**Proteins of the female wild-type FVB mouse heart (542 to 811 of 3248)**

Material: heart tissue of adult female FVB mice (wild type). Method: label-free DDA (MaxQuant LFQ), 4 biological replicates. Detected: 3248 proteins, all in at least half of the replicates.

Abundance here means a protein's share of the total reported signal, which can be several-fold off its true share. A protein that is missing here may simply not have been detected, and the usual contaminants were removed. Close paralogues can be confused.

Prostaglandin E synthase 2 (Ptges2): 0.016%; Carbonic anhydrase 2 (Ca2): 0.016%; Protein SCO2 homolog, mitochondrial (Sco2): 0.016%; T-complex protein 1 subunit gamma (Cct3): 0.016%; Alpha-actinin-4 (Actn4): 0.016%; Myosin regulatory light polypeptide 9 (Myl9): 0.016%; Serine hydrolase BPHL (Bphl): 0.016%; Peptidyl-prolyl cis-trans isomerase FKBP3 (Fkbp3): 0.016%; Synaptopodin (Synpo): 0.016%; T-complex protein 1 subunit eta (Cct7): 0.016%; Small ribosomal subunit protein eS19 (Rps19): 0.016%; NADH dehydrogenase [ubiquinone] 1 beta subcomplex subunit 2, mitochondrial (Ndufb2): 0.016%; Coronin-1A (Coro1a): 0.016%; Galectin-1 (Lgals1): 0.016%; Antithrombin-III (Serpinc1): 0.016%; Heterogeneous nuclear ribonucleoprotein U (Hnrnpu): 0.016%; Desmoglein-2 (Dsg2): 0.016%; Large ribosomal subunit protein uL15 (Rpl27a): 0.016%; Glycogen [starch] synthase, muscle (Gys1): 0.015%; Myeloid leukemia factor 2 (Mlf2): 0.015%; Small ribosomal subunit protein eS21 (Rps21): 0.015%; Thioredoxin (Txn): 0.015%; Methylthioribose-1-phosphate isomerase (Mri1): 0.015%, found in 3 of 4; Kininogen-1 (Kng1): 0.015%; Ferritin light chain 1 (Ftl1): 0.015%; Protein-cysteine N-palmitoyltransferase HHAT-like protein (Hhatl): 0.015%.
Peroxisomal multifunctional enzyme type 2 (Hsd17b4): 0.015%; Immunoglobulin heavy constant gamma 2A (Ighg2a/Ighg): 0.015%; Superoxide dismutase [Cu-Zn] (Sod1): 0.015%; 4-aminobutyrate aminotransferase, mitochondrial (Abat): 0.015%; Phosphoglycerate mutase 1 (Pgam1): 0.015%; 14-3-3 protein eta (Ywhah): 0.015%; RNA-splicing ligase RtcB homolog (Rtcb): 0.015%; Serpin B6 (Serpinb6): 0.015%; Guanine nucleotide-binding protein G(I)/G(S)/G(T) subunit beta-2 (Gnb2): 0.015%; 6-phosphogluconolactonase (Pgls): 0.015%; Band 3 anion transport protein (Slc4a1): 0.015%; Tropomyosin beta chain (Tpm2): 0.015%; DnaJ homolog subfamily A member 3, mitochondrial (Dnaja3): 0.015%; Transthyretin (Ttr): 0.014%; LIM domain only 7 (Lmo7): 0.014%; Short/branched chain specific acyl-CoA dehydrogenase, mitochondrial (Acadsb): 0.014%; Calcium/calmodulin-dependent protein kinase type II subunit delta (Camk2d): 0.014%; Endonuclease G, mitochondrial (Endog): 0.014%; WD repeat-containing protein 1 (Wdr1): 0.014%; Myosin-14 (Myh14): 0.014%; Decorin (Dcn): 0.014%; Carboxylesterase 1C (Ces1c): 0.014%; Glycerol-3-phosphate dehydrogenase 1-like protein (Gpd1l): 0.014%; RISC-loading complex subunit TARBP2 (Tarbp2): 0.014%, found in 3 of 4; NADH dehydrogenase [ubiquinone] 1 beta subcomplex subunit 6 (Ndufb6): 0.014%; Probable ATP-dependent RNA helicase DDX5 (Ddx5): 0.014%.
Large ribosomal subunit protein uL18 (Rpl5): 0.014%; Myosin light chain kinase 3 (Mylk3): 0.014%; Large ribosomal subunit protein eL24 (Rpl24): 0.014%; Coiled-coil-helix-coiled-coil-helix domain-containing protein 2 (Chchd2): 0.014%; Ras suppressor protein 1 (Rsu1): 0.014%; GrpE protein homolog 1, mitochondrial (Grpel1): 0.014%; Beta-taxilin (Txlnb): 0.014%; Mitochondrial carnitine/acylcarnitine carrier protein (Slc25a20): 0.014%; Heterogeneous nuclear ribonucleoprotein H (Hnrnph1): 0.014%; Small ribosomal subunit protein uS4 (Rps9): 0.014%; Lipoprotein lipase (Lpl): 0.014%; Kelch-like protein 41 (Klhl41): 0.014%; Nidogen-2 (Nid2): 0.014%; Large ribosomal subunit protein bL12m (Mrpl12): 0.014%; Large ribosomal subunit protein uL5 (Rpl11): 0.013%; LIM and senescent cell antigen-like-containing domain protein (Lims1): 0.013%; Prostaglandin reductase 2 (Ptgr2): 0.013%; PGC-1 and ERR-induced regulator in muscle protein 1 (Perm1): 0.013%; Tubulin beta-1 chain (Tubb1): 0.013%; Protein-L-isoaspartate(D-aspartate) O-methyltransferase (Pcmt1): 0.013%; Mitochondrial fission process protein 1 (Mtfp1): 0.013%; Integrin alpha-7 (Itga7): 0.013%; Clustered mitochondria protein homolog (Cluh): 0.013%; Catenin beta-1 (Ctnnb1): 0.013%; Sulfide:quinone oxidoreductase, mitochondrial (Sqor): 0.013%; Complement component 1 Q subcomponent-binding protein, mitochondrial (C1qbp): 0.013%.
Histone H1.5 (H1-5): 0.013%; Puromycin-sensitive aminopeptidase (Npepps): 0.013%; Creatine kinase B-type (Ckb): 0.013%; 7-methylguanosine phosphate-specific 5'-nucleotidase (Nt5c3b): 0.013%; Ras-related protein Rab-1A (Rab1a): 0.013%; Small ribosomal subunit protein uS3 (Rps3): 0.013%; Enoyl-[acyl-carrier-protein] reductase, mitochondrial (Mecr): 0.013%; T-complex protein 1 subunit alpha (Tcp1): 0.013%; Adenylosuccinate lyase (Adsl): 0.013%; Protein disulfide-isomerase A6 (Pdia6): 0.013%; 26S proteasome non-ATPase regulatory subunit 11 (Psmd11): 0.013%; Pyridoxal phosphate homeostasis protein (Plpbp): 0.013%; Cysteine desulfurase (Nfs1): 0.013%; ATP-dependent RNA helicase DDX1 (Ddx1): 0.013%; AP-1 complex subunit beta-1 (Ap1b1): 0.013%; Outer mitochondrial transmembrane helix translocase (Atad1): 0.013%; Large ribosomal subunit protein uL1 (Rpl10a): 0.013%; Reticulon-2 (Rtn2): 0.013%; T-complex protein 1 subunit delta (Cct4): 0.013%; Glycerol-3-phosphate dehydrogenase [NAD(+)], cytoplasmic (Gpd1): 0.013%; Ornithine aminotransferase, mitochondrial (Oat): 0.013%; Elongation factor 1-alpha 1 (Eef1a1): 0.013%; Rab GDP dissociation inhibitor alpha (Gdi1): 0.013%; Protein phosphatase 1 regulatory subunit 3A (Ppp1r3a): 0.013%; Delta-sarcoglycan (Sgcd): 0.013%; F-actin-capping protein subunit alpha-2 (Capza2): 0.013%.
Small ribosomal subunit protein uS15 (Rps13): 0.013%; Glutathione peroxidase 1 (Gpx1): 0.013%; 26S proteasome regulatory subunit 10B (Psmc6): 0.013%; S-formylglutathione hydrolase (Esd): 0.013%; Mimecan (Ogn): 0.012%; Oxaloacetate tautomerase Fahd2a, mitochondrial (Fahd2a): 0.012%; Small ribosomal subunit protein eS26 (Rps26): 0.012%; Actin-related protein 3 (Actr3): 0.012%; Dystroglycan 1 (Dag1): 0.012%; ATP-dependent RNA helicase DDX3X (Ddx3x/D1Pas1): 0.012%; Enoyl-CoA hydratase domain-containing protein 3, mitochondrial (Echdc3): 0.012%; Beta-parvin (Parvb): 0.012%; Prostaglandin reductase-3 (Ptgr3): 0.012%; Small ribosomal subunit protein eS4 (Rps4x): 0.012%; Ankyrin-1 (Ank1): 0.012%; NADH dehydrogenase [ubiquinone] 1 beta subcomplex subunit 11, mitochondrial (Ndufb11): 0.012%; Cytochrome b-c1 complex subunit 9 (Uqcr10): 0.012%; Transgelin (Tagln): 0.012%; Large ribosomal subunit protein uL13 (Rpl13a): 0.012%; Coiled-coil domain-containing protein 141 (Ccdc141): 0.012%; Tryptophan--tRNA ligase, cytoplasmic (Wars1): 0.012%; Transforming, acidic coiled-coil containing protein 2 (Tacc2): 0.012%; C-1-tetrahydrofolate synthase, cytoplasmic (Mthfd1): 0.012%; Elongation factor 1-beta (Eef1b): 0.012%; Thioredoxin reductase 2, mitochondrial (Txnrd2): 0.012%; Ig gamma-1 chain C region secreted form (Ighg1): 0.012%.
Cysteine-rich protein 1 (Crip1): 0.012%; Electron transfer flavoprotein regulatory factor 1 (Etfrf1): 0.012%; Gamma-sarcoglycan (Sgcg): 0.012%; NADH dehydrogenase [ubiquinone] 1 alpha subcomplex subunit 5 (Ndufa5): 0.012%; Alpha-centractin (Actr1a): 0.012%; Cytosolic 5'-nucleotidase 3A (Nt5c3a): 0.012%; Translational activator of cytochrome c oxidase 1 (Taco1): 0.012%; Fatty acid-binding protein 5 (Fabp5): 0.012%; Sodium/calcium exchanger 1 (Slc8a1): 0.012%; Hydroxyacid-oxoacid transhydrogenase, mitochondrial (Adhfe1): 0.012%; NFU1 iron-sulfur cluster scaffold homolog, mitochondrial (Nfu1): 0.012%; Valine--tRNA ligase (Vars1): 0.012%; Heterochromatin protein 1-binding protein 3 (Hp1bp3): 0.012%; Xin actin-binding repeat-containing protein 2 (Xirp2): 0.012%; 3-oxoacyl-[acyl-carrier-protein] reductase (Cbr4): 0.012%; Aldehyde dehydrogenase 1A1 (Aldh1a1): 0.012%; Guanine nucleotide-binding protein G(i) subunit alpha-2 (Gnai2): 0.012%; Mitochondrial import receptor subunit TOM22 homolog (Tomm22): 0.012%; Ubiquitin-conjugating enzyme E2 L3 (Ube2l3): 0.012%; Ceruloplasmin (Cp): 0.012%; Rho GDP-dissociation inhibitor 1 (Arhgdia): 0.012%; Eukaryotic translation initiation factor 5A-1 (Eif5a): 0.011%; Ras-related protein Rab-1B (Rab1b): 0.011%; Carbonyl reductase [NADPH] 1 (Cbr1): 0.011%; Large ribosomal subunit protein uL22 (Rpl17): 0.011%; Aflatoxin B1 aldehyde reductase member 2 (Akr7a2): 0.011%.
Metaxin-2 (Mtx2): 0.011%; Cytoplasmic aconitate hydratase (Aco1): 0.011%; NAD(P)H-hydrate epimerase (Naxe): 0.011%; Protein kinase C and casein kinase substrate in neurons protein 2 (Pacsin2): 0.011%; 2-methoxy-6-polyprenyl-1,4-benzoquinol methylase, mitochondrial (Coq5): 0.011%; eIF5-mimic protein 1 (Bzw2): 0.011%; Programmed cell death 6-interacting protein (Pdcd6ip): 0.011%; Radixin (Rdx): 0.011%; Dynactin subunit 2 (Dctn2): 0.011%; Dynein light chain 2, cytoplasmic (Dynll2/Dynll1): 0.011%; Small ribosomal subunit protein eS6 (Rps6): 0.011%; Heat shock protein beta-2 (Hspb2): 0.011%; Mitochondrial-processing peptidase subunit alpha (Pmpca): 0.011%; Enoyl-CoA hydratase domain-containing protein 2, mitochondrial (Echdc2): 0.011%; Alpha-1-syntrophin (Snta1): 0.011%; Vacuolar protein sorting-associated protein 35 (Vps35): 0.011%; Regulator of microtubule dynamics protein 1 (Rmdn1): 0.011%; Hsc70-interacting protein (St13): 0.011%; Histidine rich calcium binding protein (Hrc): 0.011%; Laminin subunit alpha-4 (Lama4): 0.011%; Prothrombin (F2): 0.011%; Isoaspartyl peptidase/L-asparaginase (Asrgl1): 0.011%; Calreticulin (Calr): 0.011%; Calpain-2 catalytic subunit (Capn2): 0.011%; Collagen alpha-6(VI) chain (Col6a6): 0.011%; Cullin-associated NEDD8-dissociated protein 1 (Cand1): 0.011%.
NADH-cytochrome b5 reductase 3 (Cyb5r3): 0.011%; Integrin beta-3 (Itgb3): 0.011%, found in 2 of 4; Myopalladin (Mypn): 0.01%; Heat shock 70 kDa protein 12B (Hspa12b): 0.01%; ATP-dependent 6-phosphofructokinase, liver type (Pfkl): 0.01%; Proteasome adapter and scaffold protein ECM29 (Ecpas): 0.01%; Large ribosomal subunit protein uL14 (Rpl23): 0.01%; Actin-related protein 2/3 complex subunit 4 (Arpc4): 0.01%; Mitochondrial potassium channel ATP-binding subunit (Abcb8): 0.01%; COX assembly mitochondrial protein homolog (Cmc1): 0.01%; Complex I intermediate-associated protein 30, mitochondrial (Ndufaf1): 0.01%; Delta-aminolevulinic acid dehydratase (Alad): 0.01%; [Pyruvate dehydrogenase (acetyl-transferring)] kinase isozyme 4, mitochondrial (Pdk4): 0.01%; Small ribosomal subunit protein RACK1 (Rack1): 0.01%; NADPH-dependent 3-demethoxyubiquinone 3-hydroxylase, mitochondrial (Coq7): 0.01%; Large ribosomal subunit protein uL23 (Rpl23a): 0.01%; Coiled-coil domain-containing protein 90B, mitochondrial (Ccdc90b): 0.01%; D-2-hydroxyglutarate dehydrogenase, mitochondrial (D2hgdh): 0.01%; Glutathione S-transferase A4 (Gsta4): 0.01%; ATP-dependent (S)-NAD(P)H-hydrate dehydratase (Naxd): 0.01%; Eukaryotic translation initiation factor 2 subunit 1 (Eif2s1): 0.01%; Periostin (Postn): 0.0099%; Splicing factor, proline- and glutamine-rich (Sfpq): 0.0099%; Small ribosomal subunit protein uS8 (Rps15a): 0.0099%; Palladin (Palld): 0.0098%; Cilia- and flagella-associated protein 57 (Cfap57): 0.0098%.
Nucleosome assembly protein 1-like 4 (Nap1l4): 0.0098%; Monoglyceride lipase (Mgll): 0.0098%; Corrinoid adenosyltransferase MMAB (Mmab): 0.0098%; Optic atrophy 3 protein homolog (Opa3): 0.0097%; Glutaredoxin-3 (Glrx3): 0.0097%; Bcl-2-like protein 13 (Bcl2l13): 0.0097%; ATP synthase F(0) complex subunit k, mitochondrial (Atp5mk): 0.0097%; 26S proteasome non-ATPase regulatory subunit 13 (Psmd13): 0.0097%; 26S proteasome regulatory subunit 7 (Psmc2): 0.0097%; Cytoplasmic dynein 1 light intermediate chain 1 (Dync1li1): 0.0097%; Thioredoxin-dependent peroxide reductase, mitochondrial (Prdx3): 0.0096%; Large ribosomal subunit protein eL36 (Rpl36): 0.0096%; Heterogeneous nuclear ribonucleoprotein D0 (Hnrnpd): 0.0096%; Malonyl-CoA decarboxylase, mitochondrial (Mlycd): 0.0095%; Lamina-associated polypeptide 2, isoforms beta/delta/epsilon/gamma (Tmpo): 0.0095%; Mannose-6-phosphate isomerase (Mpi): 0.0095%; Heterogeneous nuclear ribonucleoprotein A3 (Hnrnpa3): 0.0095%; Murinoglobulin-1 (Mug1): 0.0094%; Target of Myb1 membrane trafficking protein (Tom1): 0.0094%; Tubulin beta-5 chain (Tubb5): 0.0093%; Supervillin (Svil): 0.0093%; 1,4-alpha-glucan-branching enzyme (Gbe1): 0.0093%; NEDD8-conjugating enzyme Ubc12 (Ube2m): 0.0093%; 26S proteasome regulatory subunit 6A (Psmc3): 0.0092%; 14-3-3 protein theta (Ywhaq): 0.0092%; Adenylyl cyclase-associated protein 2 (Cap2): 0.0092%.
3-ketoacyl-CoA thiolase A, peroxisomal (Acaa1a/Acaa1b): 0.0091%; Glyoxalase domain-containing protein 4 (Glod4): 0.0091%; Large ribosomal subunit protein uL15m (Mrpl15): 0.0091%; Ubiquitin-like FUBI-ribosomal protein eS30 fusion protein (Fau): 0.0091%; Agrin (Agrn): 0.0091%; GTP-binding nuclear protein Ran (Ran/Rasl2-9): 0.009%; Pre-mRNA-processing factor 40 homolog B (Prpf40b): 0.009%; 26S proteasome non-ATPase regulatory subunit 1 (Psmd1): 0.009%; Small ribosomal subunit protein uS10 (Rps20): 0.0089%; Small ribosomal subunit protein uS9 (Rps16): 0.0089%; Echinoderm microtubule-associated protein-like 1 (Eml1): 0.0089%; Hydroxymethylglutaryl-CoA lyase, mitochondrial (Hmgcl): 0.0089%; Chloride intracellular channel protein 4 (Clic4): 0.0089%; Ras-related protein Rab-11B (Rab11b/Rab11a): 0.0089%; Nucleolin (Ncl): 0.0088%; 5'-AMP-activated protein kinase catalytic subunit alpha-1 (Prkaa1): 0.0088%; Dystrobrevin alpha (Dtna): 0.0088%; Major vault protein (Mvp): 0.0088%; Eukaryotic translation initiation factor 4 gamma 1 (Eif4g1): 0.0087%; Bifunctional purine biosynthesis protein ATIC (Atic): 0.0087%; Proteasome subunit alpha type-1 (Psma1): 0.0086%; Calumenin (Calu): 0.0086%; V-type proton ATPase subunit B, brain isoform (Atp6v1b2): 0.0086%; E3 ubiquitin-protein ligase NEDD4 (Nedd4): 0.0086%; Eukaryotic translation initiation factor 3 subunit A (Eif3a): 0.0085%; Lamin-B2 (Lmnb2): 0.0085%.
Mitochondrial pyruvate carrier 1 (Mpc1): 0.0085%; Cell division control protein 42 homolog (Cdc42): 0.0085%; Aspartyl aminopeptidase (Dnpep): 0.0085%; Isochorismatase domain-containing protein 1 (Isoc1): 0.0085%; Acylphosphatase-2 (Acyp2): 0.0085%; Proliferation-associated protein 2G4 (Pa2g4): 0.0085%; Platelet glycoprotein Ib alpha chain (Gp1ba): 0.0084%, found in 3 of 4; Ecto-ADP-ribosyltransferase 3 (Art3): 0.0084%; Caldesmon 1 (Cald1): 0.0084%; Myocardial zonula adherens protein (Myzap): 0.0084%.